TPD52 (Tumor protein D52) in Macaca fascicularis [A0A2K5UVZ2]

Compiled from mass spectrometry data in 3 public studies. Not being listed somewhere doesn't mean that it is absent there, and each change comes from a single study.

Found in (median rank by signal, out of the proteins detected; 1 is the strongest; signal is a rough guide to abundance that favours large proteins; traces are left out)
- spinal cord; rank 1000 of 5200 (1 study)
- cerebral cortex; rank 1300 of 5300 (1 study)
- liver; rank 2600 of 4300 (1 study)

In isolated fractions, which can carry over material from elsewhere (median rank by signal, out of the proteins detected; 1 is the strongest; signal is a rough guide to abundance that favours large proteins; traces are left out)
- cerebral cortex, synaptosomes; rank 500 of 7900 (1 study)